# CHMP3 – Charged multivesicular body protein 3 in Sus scrofa

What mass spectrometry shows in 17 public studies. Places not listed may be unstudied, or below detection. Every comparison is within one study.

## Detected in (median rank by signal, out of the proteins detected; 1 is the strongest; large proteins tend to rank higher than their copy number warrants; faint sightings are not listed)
• lung: no. 1300 of 4600 (1 study)
• proximal colon: no. 1100 of 3500 (1 study)
• pancreatic ductal organoids: no. 1900 of 8300 (1 study)
• granulosa cells: no. 1600 of 4300 (1 study)
• skeletal muscle: no. 1400 of 3000 (1 study)
• cecum: no. 1500 of 3500 (1 study)
• kidney: no. 1500 of 3300 (1 study)
• pituitary gland: no. 2100 of 6400 (1 study)
• pancreas: no. 2200 of 6500 (2 studies, 1200 to 3200)
• liver: no. 2400 of 5600 (1 study)
• caudate nucleus: no. 2400 of 5100 (1 study)
• cerebral cortex: no. 2300 of 4600 (1 study)
• endometrium: no. 2700 of 5100 (1 study)
• stomach pylorus: no. 2100 of 3000 (1 study)
• anterior pituitary cells: no. 3300 of 6400 (1 study)
• longissimus dorsi muscle: no. 3100 of 5100 (1 study)

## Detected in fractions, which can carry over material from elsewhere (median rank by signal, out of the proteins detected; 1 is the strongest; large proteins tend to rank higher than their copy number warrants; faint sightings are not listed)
• seminal plasma, extracellular vesicles: no. 370 of 1700 (2 studies, 340 to 400)

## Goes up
• backfat of Ningxiang barrow pigs | 240 days vs 60 days of age | 1.3x (n=3)
• longissimus dorsi muscle of large-body Lijiang pigs | 6 months vs 0 months old, large-body Lijiang pigs | 2.3x (n=3)
• longissimus dorsi muscle of small-body Lijiang pigs | 6 months vs 0 months old, small-body Lijiang pigs | 2.5x (n=3)